Proteome of mouse Th2 lymphocytes differentiated in vitro from naive CD4+ T cells (1 to 307 of 7070)

Naive CD4+ T lymphocytes from control mice were differentiated in culture into Th2 helper cells, the subset that drives allergic and type 2 immune responses, and the whole-cell proteome was measured. These cells are the controls for a study of ASB2α. ASB2α is an E3 ubiquitin ligase that is switched on during Th2 differentiation and is known to mark filamins A and B for proteasomal degradation.

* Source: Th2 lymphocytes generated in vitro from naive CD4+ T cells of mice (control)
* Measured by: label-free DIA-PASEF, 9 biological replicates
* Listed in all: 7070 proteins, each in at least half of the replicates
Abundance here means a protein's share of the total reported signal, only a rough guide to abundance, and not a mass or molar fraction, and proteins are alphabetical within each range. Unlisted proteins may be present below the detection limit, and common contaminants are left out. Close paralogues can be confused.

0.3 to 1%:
Actb; Actg1; Aldoa; Eef1a1; Eef2; Eno1; Gapdh; H1-2; H1-3; H1-5; Hsp90aa1; Hsp90ab1; Hspa8; Lcp1; Mki67; Myh9; Rpl3; Vim.

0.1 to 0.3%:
Aars1; Aco2; Actbl2; Actn4; Ahcy; Ahnak; Anp32a; Anp32b; Anxa2; Anxa6.
Arpc2; Atp5f1a; Atp5f1b; Cad; Canx; Cap1; Capzb; Cct2; Cct3; Cct5.
Cct6a; Cct7; Cct8; Cltc; Coro1a; Dars1; Ddx21; Ddx3x; Ddx5; Dhx9.
Dnmt1; Dync1h1; Eef1g; Eif2s3x; Eif3a; Eif4a1; Eif4g1; Eprs1; Esyt1; Ezr.
Fasn; Fermt3; Flna; Ganab; Gdi2; Gm20390; Gpi; Gzmb; H1-1; H1-4.
H2ac20; H2ac21; H2aj; H2az1; H2bc18; H3c14; H4c1; Hist1h2bp; Hmgb1; Hmgb2.
Hnrnpa1; Hnrnpa2b1; Hnrnpa3; Hnrnpk; Hnrnpl; Hnrnpm; Hnrnpu; Hsp90b1; Hspa1b; Hspa2.
Hspa4; Hspa5; Hspa9; Hspd1; Hyou1; Iqgap1; Kpnb1; Ldha; Lgals1; Lmnb1.
Mcm5; Mcm6; Mcm7; Mif; Msn; Mybbp1a; Ncl; Nme1; P4hb; Pa2g4.
Pabpc1; Pdia3; Pdia4; Pfkp; Pfn1; Pgam1; Pgd; Pgk1; Pgk2; Pkm.
Plec; Prpf8; Psmd2; Ptbp1; Ptma; Ptprc; Ran; Rcc2; Rdx; Rpl10.
Rpl10a; Rpl13; Rpl15; Rpl21; Rpl23a; Rpl28; Rpl4; Rpl5; Rpl6; Rpl7.
Rpl7a; Rpl8; Rpn1; Rps11; Rps12; Rps14; Rps16; Rps18-ps6; Rps19; Rps20.
Rps3; Rps3a; Rps4x; Rps7; Rps9; Serbp1; Sf3b1; Sfpq; Slc25a5; Snd1.
Snrnp200; Sod1; Sptan1; Sptbn1; Stip1; Tagln2; Taldo1; Thy1; Tkt; Tln1.
Top2a; Tpi1; Tpm3; Tuba1a; Tuba4a; Tubb2a; Tubb2b; Tubb4b; Tubb5; Uba1.
Vars1; Vcp; Wdr1; Ywhae; Ywhaq; Ywhaz.

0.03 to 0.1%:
Acly; Atic; Atp1a1; Calr; Cct4; Cfl1; Chd4; Cndp2; Copa; Cox6c; Cs; Dbnl; Ddx17.
Ddx39a; Ddx39b; Ddx3y; Dnaja2; Dock2; Eef1d; Eftud2; Eif2s1; Eif3c; Eif3l; Eif4a2; Eif4a3; Eif5a.
Eno3; Ero1a; Fbl; Fkbp4; G6pdx; Gars1; Gcn1; Gimap4; Gnai2; Got2; H2-D1; H2ax; H2bc26.
Hcls1; Hnrnpab; Hnrnpf; Hnrnph1; Impdh2; Itgal; Khsrp; Kxd1; Lbr; Lrpprc; Lta4h; Matr3; Mcm2.
Mcm3; Mcm4; Mdh2; Mthfd1; Mthfd1l; Myh10; Nherf1; Nono; Npm1; Nudc; Numa1; Nup210; Paics.
Pcbp1; Pcbp2; Pdcd6ip; Pgm1; Phb2; Phgdh; Ppia; Ppp2r1a; Prep; Psat1; Psmc4; Psmd11; Psmd3.
Psme2; Rack1; Ranbp2; Rpl11; Rpl13a; Rpl14; Rpl18a; Rpl26; Rpl27; Rpl32; Rps15; Rps15a; Rps17.
Rps2; Rps27a; Rrbp1; Satb1; Set; Sf3b3; Shmt2; Slc25a3; Slc25a4; Smarca5; Smc1a; Smc2; Smc4.
Snrnp70; Srrm2; Srsf1; Ssb; Tcof1; Tcp1; Thrap3; Top2b; Tpr; Tubb3; Tubb4a; Tubb6; Txn.
Ube2l3; Yars; Yars1; Ybx1; Ywhab; Ywhah.

Cytoskeletal proteins such as vimentin, cytoplasmic actins and non-muscle myosin-9 lead the list, alongside translation elongation factors, HSP90/HSP70 chaperones, glycolytic enzymes and linker histones. The leukocyte cytoskeletal proteins plastin-2 and coronin-1A and the proliferation marker Ki-67 rank highly, as expected for activated, dividing lymphocytes. Filamin A, a known ASB2α substrate, is readily detected in these control cells. The values are shares of the total measured protein signal, not absolute amounts. The nine replicates come from only two separate cell culture experiments, so they are repeats from few independent sources.